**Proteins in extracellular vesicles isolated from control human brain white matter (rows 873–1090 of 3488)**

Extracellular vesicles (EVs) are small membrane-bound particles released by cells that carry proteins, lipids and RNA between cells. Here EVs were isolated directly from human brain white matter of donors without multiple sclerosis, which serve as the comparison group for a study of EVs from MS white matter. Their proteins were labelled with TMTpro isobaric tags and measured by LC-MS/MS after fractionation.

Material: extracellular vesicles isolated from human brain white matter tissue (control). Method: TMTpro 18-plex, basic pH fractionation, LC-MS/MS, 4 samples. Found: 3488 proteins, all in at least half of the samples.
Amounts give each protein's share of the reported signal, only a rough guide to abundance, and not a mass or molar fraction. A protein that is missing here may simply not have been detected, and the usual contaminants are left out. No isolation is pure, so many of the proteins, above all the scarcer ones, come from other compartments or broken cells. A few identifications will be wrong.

| rank | symbol | protein name | abundance (%) | known location |
| --- | --- | --- | --- | --- |
| 873 | LGALS3 | Galectin-3 | 0.022 | cytoplasm and nucleus |
| 874 | GPD2 | Glycerol-3-phosphate dehydrogenase, mitochondrial | 0.022 | mitochondrion |
| 875 | ESYT1 | Extended synaptotagmin-1 | 0.022 | endoplasmic reticulum and cell membrane |
| 876 | LHPP | Phospholysine phosphohistidine inorganic pyrophosphate phosphatase | 0.022 | cytoplasm and nucleus |
| 877 | BDH2 | Dehydrogenase/reductase SDR family member 6 | 0.021 | cytoplasm |
| 878 | NDRG1 | Protein NDRG1 | 0.021 |  |
| 879 | SDHB | Succinate dehydrogenase [ubiquinone] iron-sulfur subunit, mitochondrial | 0.021 | mitochondrion |
| 880 | SYNGR1 | Synaptogyrin-1 | 0.021 |  |
| 881 | GNAZ | Guanine nucleotide-binding protein G(z) subunit alpha | 0.021 | membrane |
| 882 | DPP7 | Dipeptidyl peptidase 2 | 0.021 | lysosome and cytoplasmic vesicle |
| 883 | ERP29 | Endoplasmic reticulum resident protein 29 | 0.021 | endoplasmic reticulum and melanosome |
| 884 | VWF | von Willebrand factor | 0.021 | secreted and extracellular space |
| 885 | HBG1 | Hemoglobin subunit gamma-1 | 0.021 |  |
| 886 | GAK | Cyclin-G-associated kinase | 0.021 | cytoplasm and perinuclear region |
| 887 | CFL2 | Cofilin-2 | 0.021 | nucleus and cytoplasm |
| 888 | HSPG2 | Basement membrane-specific heparan sulfate proteoglycan core protein | 0.021 | secreted and extracellular space |
| 889 | CPLX2 | Complexin-2 | 0.021 | cytoplasm and cytosol |
| 890 | KIF5C | Kinesin heavy chain isoform 5C | 0.021 |  |
| 891 | ITGA1 | Integrin alpha-1 | 0.021 | membrane |
| 892 | ME2 | NAD-dependent malic enzyme, mitochondrial | 0.021 | mitochondrion |
| 893 | PSMA5 | Proteasome subunit alpha type-5 | 0.021 | cytoplasm and nucleus |
| 894 | AMPD2 | AMP deaminase 2 | 0.021 |  |
| 895 | ENTPD1 | Ectonucleoside triphosphate diphosphohydrolase 1 | 0.021 | membrane and caveola |
| 896 | ARPC3 | Actin-related protein 2/3 complex subunit 3 | 0.021 | cytoplasm and cytoskeleton |
| 897 | DDAH2 | Putative hydrolase DDAH2 | 0.021 | cytoplasm and mitochondrion |
| 898 | COX4I1 | Cytochrome c oxidase subunit 4 isoform 1, mitochondrial | 0.021 | mitochondrion |
| 899 | GCLC | Glutamate--cysteine ligase catalytic subunit | 0.021 |  |
| 900 | RPL18 | 60S ribosomal protein L18 | 0.021 |  |
| 901 | SLC25A4 | ADP/ATP translocase 1 | 0.021 | mitochondrion and membrane |
| 902 | PTGR2 | Prostaglandin reductase 2 | 0.021 | cytoplasm |
| 903 | ATP5MG | ATP synthase F(0) complex subunit g, mitochondrial | 0.021 | mitochondrion |
| 904 | CALB1 | Calbindin | 0.021 |  |
| 905 | SYNGR3 | Synaptogyrin-3 | 0.021 | cytoplasmic vesicle and secretory vesicle |
| 906 | PRXL2A | Peroxiredoxin-like 2A | 0.021 | cytoplasm and secreted |
| 907 | HEBP1 | Heme-binding protein 1 | 0.021 | cytoplasm |
| 908 | RUFY3 | Protein RUFY3 | 0.02 | cytoplasm and endomembrane system |
| 909 | ARL3 | ADP-ribosylation factor-like protein 3 | 0.02 | Golgi and cytoplasm |
| 910 | PGRMC1 | Membrane-associated progesterone receptor component 1 | 0.02 | microsome membrane and smooth endoplasmic reticulum membrane |
| 911 | SORD | Sorbitol dehydrogenase | 0.02 | mitochondrion and cell projection |
| 912 | TPP1 | Tripeptidyl-peptidase 1 | 0.02 | lysosome and melanosome |
| 913 | RPSA | Small ribosomal subunit protein uS2 | 0.02 | cell membrane and cytoplasm |
| 914 | CLIC1 | Chloride intracellular channel protein 1 | 0.02 | nucleus and cytoplasm |
| 915 | SNCB | Beta-synuclein | 0.02 | cytoplasm |
| 916 | PPIF | Peptidyl-prolyl cis-trans isomerase F, mitochondrial | 0.02 | mitochondrion |
| 917 | AOC3 | Amine oxidase [copper-containing] 3 | 0.02 | cell membrane |
| 918 | SSBP1 | Single-stranded DNA-binding protein, mitochondrial | 0.02 | mitochondrion |
| 919 | PEPD | Xaa-Pro dipeptidase | 0.02 |  |
| 920 | HINT1 | Adenosine 5'-monophosphoramidase HINT1 | 0.02 | cytoplasm and nucleus |
| 921 | IGLL5 | Immunoglobulin lambda-like polypeptide 5 | 0.02 |  |
| 922 | SYT2 | Synaptotagmin-2 | 0.02 | cytoplasmic vesicle and secretory vesicle |
| 923 | SLC25A5 | ADP/ATP translocase 2 | 0.02 | mitochondrion and membrane |
| 924 | NIT2 | Omega-amidase NIT2 | 0.02 | cytoplasm |
| 925 | ASPA | Aspartoacylase | 0.02 | cytoplasm and nucleus |
| 926 | BLVRA | Biliverdin reductase A | 0.02 | cytoplasm and cytosol |
| 927 | CPPED1 | Serine/threonine-protein phosphatase CPPED1 | 0.02 | cytoplasm |
| 928 | HSDL2 | Hydroxysteroid dehydrogenase-like protein 2 | 0.02 | peroxisome and mitochondrion |
| 929 | LAMC1 | Laminin subunit gamma-1 | 0.02 | secreted and extracellular space |
| 930 | MAT2A | S-adenosylmethionine synthase isoform type-2 | 0.02 |  |
| 931 | RAB6A | Ras-related protein Rab-6A | 0.02 | Golgi and cytoplasmic vesicle |
| 932 | HSD17B4 | Peroxisomal multifunctional enzyme type 2 | 0.02 | peroxisome |
| 933 | RPS3 | Small ribosomal subunit protein uS3 | 0.02 | cytoplasm and nucleus |
| 934 | PRPSAP2 | Phosphoribosyl pyrophosphate synthase-associated protein 2 | 0.02 |  |
| 935 | CTPS2 | CTP synthase 2 | 0.02 |  |
| 936 | TOLLIP | Toll-interacting protein | 0.02 | cytoplasm and endosome |
| 937 | APP | Amyloid-beta precursor protein | 0.02 | cell membrane and membrane |
| 938 | CHMP4B | Charged multivesicular body protein 4b | 0.02 | cytoplasm and cytosol |
| 939 | SUCLG1 | Succinate--CoA ligase [ADP/GDP-forming] subunit alpha, mitochondrial | 0.02 | mitochondrion |
| 940 | AHSA1 | Activator of 90 kDa heat shock protein ATPase homolog 1 | 0.02 | cytoplasm and cytosol |
| 941 | MYO6 | Unconventional myosin-6 | 0.02 |  |
| 942 | PLSCR4 | Phospholipid scramblase 4 | 0.02 | cell membrane and nucleus |
| 943 | SNAP23 | Synaptosomal-associated protein 23 | 0.019 | cell membrane and synapse |
| 944 | HIBADH | 3-hydroxyisobutyrate dehydrogenase, mitochondrial | 0.019 | mitochondrion |
| 945 | MAT2B | Methionine adenosyltransferase 2 subunit beta | 0.019 |  |
| 946 | ANLN | Anillin | 0.019 | nucleus and cytoplasm |
| 947 | RGS6 | Regulator of G-protein signaling 6 | 0.019 | cytoplasm and cytosol |
| 948 | AKR1A1 | Aldo-keto reductase family 1 member A1 | 0.019 | cytoplasm and cytosol |
| 949 | HUWE1 | E3 ubiquitin-protein ligase HUWE1 | 0.019 | cytoplasm and nucleus |
| 950 | ELOB | Elongin-B | 0.019 | nucleus |
| 951 | CST3 | Cystatin-C | 0.019 | secreted |
| 952 | SLC8A1 | Sodium/calcium exchanger 1 | 0.019 | cell membrane |
| 953 | ATP5PD | ATP synthase peripheral stalk subunit d, mitochondrial | 0.019 | mitochondrion |
| 954 | IVD | Butyryl-CoA dehydrogenase | 0.019 |  |
| 955 | BLMH | Bleomycin hydrolase | 0.019 | cytoplasm and cytoplasmic granule |
| 956 | S100B | Protein S100-B | 0.019 | cytoplasm and nucleus |
| 957 | BCAP31 | B-cell receptor-associated protein 31 | 0.019 | endoplasmic reticulum |
| 958 | PNP | Purine nucleoside phosphorylase | 0.019 | cytoplasm |
| 959 | SYNCRIP | Heterogeneous nuclear ribonucleoprotein Q | 0.019 |  |
| 960 | NDUFA4 | Cytochrome c oxidase subunit NDUFA4 | 0.019 | mitochondrion |
| 961 | PHB2 | Prohibitin | 0.019 |  |
| 962 | RPL13 | Large ribosomal subunit protein eL13 | 0.019 | cytoplasm |
| 963 | TBCA | Tubulin-specific chaperone A | 0.019 | cytoplasm and cytoskeleton |
| 964 | RPS18 | Small ribosomal subunit protein uS13 | 0.019 | cytoplasm |
| 965 | HIP1R | Huntingtin-interacting protein 1-related protein | 0.019 | cytoplasm and perinuclear region |
| 966 | RGN | Regucalcin | 0.019 | cytoplasm |
| 967 | PI16 | Peptidase inhibitor 16 | 0.019 | secreted |
| 968 | FARSB | Phenylalanine--tRNA ligase beta subunit | 0.019 | cytoplasm |
| 969 | ARF4 | ADP-ribosylation factor 4 | 0.019 | Golgi and membrane |
| 970 | HIBCH | 3-hydroxyisobutyryl-CoA hydrolase, mitochondrial | 0.019 | mitochondrion |
| 971 | SCARB2 | Lysosome membrane protein 2 | 0.019 |  |
| 972 | RPL10 | 60S ribosomal protein L10 | 0.019 |  |
| 973 | GSDME | Gasdermin-E | 0.019 | cell membrane and cytoplasm |
| 974 | PRRT2 | Proline-rich transmembrane protein 2 | 0.019 | cell membrane and presynaptic cell membrane |
| 975 | DMXL2 | DmX-like protein 2 | 0.019 |  |
| 976 | GRM3 | Metabotropic glutamate receptor 3 | 0.018 | cell membrane |
| 977 | HMGB1 | High mobility group protein B1 | 0.018 |  |
| 978 | CD82 | CD82 antigen | 0.018 | cell membrane and cytoplasmic vesicle |
| 979 | PCYT2 | Ethanolamine-phosphate cytidylyltransferase | 0.018 |  |
| 980 | GGT1 | Glutathione hydrolase 1 proenzyme | 0.018 | cell membrane |
| 981 | HLA-DRB1 | HLA class II histocompatibility antigen, DRB1 beta chain | 0.018 | cell membrane and endoplasmic reticulum |
| 982 | GSTM2 | Glutathione S-transferase Mu 2 | 0.018 | cytoplasm |
| 983 | MYL12B | Myosin regulatory light chain 12B | 0.018 |  |
| 984 | ENOPH1 | Enolase-phosphatase E1 | 0.018 | cytoplasm and nucleus |
| 985 | CYB5R1 | NADH-cytochrome b5 reductase 1 | 0.018 | membrane |
| 986 | CNN3 | Calponin-3 | 0.018 |  |
| 987 | COX5B | Cytochrome c oxidase subunit 5B, mitochondrial | 0.018 | mitochondrion |
| 988 | FN3KRP | Ketosamine-3-kinase | 0.018 |  |
| 989 | USP9X | Ubiquitin carboxyl-terminal hydrolase 9X | 0.018 | cytoplasm and cytosol |
| 990 | NIPSNAP1 | Protein NipSnap homolog 1 | 0.018 | mitochondrion |
| 991 | PRKCB | Protein kinase C beta type | 0.018 | cytoplasm and nucleus |
| 992 | TOMM70 | Mitochondrial import receptor subunit TOM70 | 0.018 | mitochondrion |
| 993 | SLC25A12 | Electrogenic aspartate/glutamate antiporter SLC25A12, mitochondrial | 0.018 | mitochondrion |
| 994 | ERLIN2 | Erlin-2 | 0.018 | endoplasmic reticulum |
| 995 | COPS3 | COP9 signalosome complex subunit 3 | 0.018 | cytoplasm and nucleus |
| 996 | NAP1L4 | Nucleosome assembly protein 1-like 4 | 0.018 | nucleus and cytoplasm |
| 997 | PITRM1 | Presequence protease, mitochondrial | 0.018 |  |
| 998 | ENG | Endoglin | 0.018 | cell membrane |
| 999 | GCA | Grancalcin | 0.018 | cytoplasm and cytoplasmic granule membrane |
| 1000 | APPL1 | DCC-interacting protein 13-alpha | 0.018 | early endosome membrane and nucleus |
| 1001 | FYN | Tyrosine-protein kinase Fyn | 0.018 | cytoplasm and nucleus |
| 1002 | ATP5PF | ATP synthase peripheral stalk subunit F6, mitochondrial | 0.018 | mitochondrion |
| 1003 | SERPINB9 | Serpin B9 | 0.018 | cytoplasm |
| 1004 | COX6B1 | Cytochrome c oxidase subunit 6B1 | 0.018 | mitochondrion |
| 1005 | FAHD1 | Oxaloacetate tautomerase FAHD1, mitochondrial | 0.018 | mitochondrion and cytoplasm |
| 1006 | B4E171 | Tetraspanin | 0.018 |  |
| 1007 | KYAT3 | Kynurenine--oxoglutarate transaminase 3 | 0.018 |  |
| 1008 | ERP44 | Endoplasmic reticulum resident protein 44 | 0.018 | endoplasmic reticulum |
| 1009 | CLSTN1 | Calsyntenin-1 | 0.018 | postsynaptic cell membrane and endoplasmic reticulum |
| 1010 | SUSD2 | Sushi domain-containing protein 2 | 0.018 | cell membrane |
| 1011 | MYO18A | Unconventional myosin-XVIIIa | 0.018 | Golgi and cytoplasm |
| 1012 | PCSK1N | ProSAAS | 0.018 | secreted and Golgi |
| 1013 | ILF2 | Interleukin enhancer-binding factor 2 | 0.018 |  |
| 1014 | STRAP | Serine-threonine kinase receptor-associated protein | 0.018 | cytoplasm and nucleus |
| 1015 | ABCC4 | ATP-binding cassette sub-family C member 4 | 0.018 | basolateral cell membrane and apical cell membrane |
| 1016 | PODXL | Podocalyxin | 0.017 | apical cell membrane and cell projection |
| 1017 | CRYZ | Quinone oxidoreductase | 0.017 | cytoplasm |
| 1018 | PDCD6 | Programmed cell death protein 6 | 0.017 | endoplasmic reticulum and cytoplasmic vesicle |
| 1019 | CNDP1 | Beta-Ala-His dipeptidase | 0.017 | secreted |
| 1020 | GABARAPL2 | Gamma-aminobutyric acid receptor-associated protein-like 2 | 0.017 | cytoplasmic vesicle and autophagosome |
| 1021 | MTHFD1 | C-1-tetrahydrofolate synthase, cytoplasmic | 0.017 | cytoplasm |
| 1022 | RTCB | RNA-splicing ligase RtcB homolog | 0.017 | nucleus and cytoplasm |
| 1023 | AP1B1 | AP-1 complex subunit beta-1 | 0.017 | Golgi and cytoplasmic vesicle |
| 1024 | PSMD1 | 26S proteasome non-ATPase regulatory subunit 1 | 0.017 |  |
| 1025 | RFTN2 | Raftlin-2 | 0.017 | cell membrane |
| 1026 | ACADS | Short-chain specific acyl-CoA dehydrogenase, mitochondrial | 0.017 | mitochondrion |
| 1027 | HSD17B12 | Very-long-chain 3-oxoacyl-CoA reductase | 0.017 | endoplasmic reticulum |
| 1028 | MYO1D | Unconventional myosin-Id | 0.017 |  |
| 1029 | ATP5F1C | ATP synthase F(1) complex subunit gamma, mitochondrial | 0.017 | mitochondrion |
| 1030 | ACP2 | Lysosomal acid phosphatase | 0.017 |  |
| 1031 | UGGT1 | UDP-glucose:glycoprotein glucosyltransferase 1 | 0.017 | endoplasmic reticulum |
| 1032 | HDGF | Hepatoma-derived growth factor | 0.017 | nucleus and cytoplasm |
| 1033 | AQP1 | Aquaporin-1 | 0.017 |  |
| 1034 | KIAA0513 | Uncharacterized protein KIAA0513 | 0.017 | cytoplasm |
| 1035 | NIPSNAP3A | Protein NipSnap homolog 3A | 0.017 | cytoplasm and cytosol |
| 1036 | PGM2 | Phosphopentomutase | 0.017 | cytoplasm and cytosol |
| 1037 | PSMD3 | 26S proteasome non-ATPase regulatory subunit 3 | 0.017 |  |
| 1038 | EEF1A1 | Elongation factor 1-alpha 1 | 0.017 |  |
| 1039 | VPS29 | Vacuolar protein sorting-associated protein 29 | 0.017 | cytoplasm and membrane |
| 1040 | FAHD2A | Oxaloacetate tautomerase FAHD2A, mitochondrial | 0.017 | mitochondrion |
| 1041 | STX12 | Syntaxin-12 | 0.017 | endosome membrane and Golgi |
| 1042 | MAP1LC3A | Microtubule-associated protein 1 light chain 3 alpha | 0.017 | cytoplasmic vesicle and autophagosome membrane |
| 1043 | RP2 | Protein XRP2 | 0.017 | cell membrane and cell projection |
| 1044 | EEF1D | Elongation factor 1-delta | 0.017 |  |
| 1045 | TXNL1 | Thioredoxin-like protein 1 | 0.017 | cytoplasm and nucleus |
| 1046 | NRGN | Neurogranin | 0.017 |  |
| 1047 | SEMA7A | Semaphorin-7A | 0.017 | cell membrane |
| 1048 | IDH3G | Isocitrate dehydrogenase | 0.017 |  |
| 1049 | SRCIN1 | SRC kinase-signaling inhibitor 1 | 0.017 |  |
| 1050 | ACO1 | Cytoplasmic aconitate hydratase | 0.017 | cytoplasm and cytosol |
| 1051 | TTYH2 | Protein tweety homolog | 0.017 |  |
| 1052 | RPL4 | Large ribosomal subunit protein uL4 | 0.017 | cytoplasm |
| 1053 | PFAS | Phosphoribosylformylglycinamidine synthase | 0.017 | cytoplasm |
| 1054 | VAPA | Vesicle-associated membrane protein-associated protein A | 0.017 | endoplasmic reticulum and cell membrane |
| 1055 | CDC37 | Hsp90 co-chaperone Cdc37 | 0.017 | cytoplasm |
| 1056 | ANO6 | Anoctamin-6 | 0.017 | cell membrane |
| 1057 | MTARC2 | Mitochondrial amidoxime reducing component 2 | 0.017 | mitochondrion and peroxisome |
| 1058 | PACSIN2 | Protein kinase C and casein kinase substrate in neurons protein 2 | 0.016 |  |
| 1059 | CD63 | Tetraspanin | 0.016 |  |
| 1060 | RPS2 | Small ribosomal subunit protein uS5 | 0.016 | cytoplasm and nucleus |
| 1061 | PSMB3 | Proteasome subunit beta type-3 | 0.016 | cytoplasm and nucleus |
| 1062 | CUTA | Protein CutA | 0.016 |  |
| 1063 | EPN1 | Epsin-1 | 0.016 | cytoplasm and cell membrane |
| 1064 | SYT3 | Synaptotagmin-3 | 0.016 | cell membrane and cytoplasmic vesicle |
| 1065 | YKT6 | Synaptobrevin homolog YKT6 | 0.016 | cytoplasm and cytosol |
| 1066 | NEDD8 | Ubiquitin-like protein NEDD8 | 0.016 | nucleus |
| 1067 | DEFA1 | Neutrophil defensin 1 | 0.016 | secreted |
| 1068 | XPO7 | Exportin-7 | 0.016 | cytoplasm and nucleus |
| 1069 | GMFB | Glia maturation factor beta | 0.016 |  |
| 1070 | KLC1 | Kinesin light chain | 0.016 |  |
| 1071 | MCCC2 | Methylcrotonoyl-CoA carboxylase beta chain, mitochondrial | 0.016 | mitochondrion |
| 1072 | NAPEPLD | N-acyl-phosphatidylethanolamine-hydrolyzing phospholipase D | 0.016 | Golgi and early endosome membrane |
| 1073 | ANPEP | Aminopeptidase N | 0.016 | cell membrane |
| 1074 | DDT | D-dopachrome decarboxylase | 0.016 | cytoplasm |
| 1075 | NEDD8-MDP1 | NEDD8-MDP1 readthrough | 0.016 |  |
| 1076 | HNRNPA1 | Helix-destabilizing protein | 0.016 |  |
| 1077 | GSTZ1 | Maleylacetoacetate isomerase | 0.016 |  |
| 1078 | ARRB1 | Beta-arrestin-1 | 0.016 | cytoplasm and nucleus |
| 1079 | F2 | Prothrombin | 0.016 | secreted and extracellular space |
| 1080 | ITGB8 | Integrin beta-8 | 0.016 | cell membrane |
| 1081 | NTRK2 | BDNF/NT-3 growth factors receptor | 0.016 | cell membrane and endosome membrane |
| 1082 | PSMB7 | Proteasome subunit beta type-7 | 0.016 | cytoplasm and nucleus |
| 1083 | GNG12 | Guanine nucleotide-binding protein G(I)/G(S)/G(O) subunit gamma-12 | 0.016 | cell membrane |
| 1084 | LYNX1 | Ly-6/neurotoxin-like protein 1 | 0.016 |  |
| 1085 | CRIP2 | Cysteine-rich protein 2 | 0.016 |  |
| 1086 | UQCRB | Cytochrome b-c1 complex subunit 7 | 0.016 | mitochondrion |
| 1087 | SORT1 | Sortilin | 0.016 | Golgi and endosome membrane |
| 1088 | MTAP | S-methyl-5'-thioadenosine phosphorylase | 0.016 | cytoplasm and nucleus |
| 1089 | PGM3 | Phosphoacetylglucosamine mutase | 0.016 |  |
| 1090 | CUL2 | Cullin-2 | 0.016 | nucleus |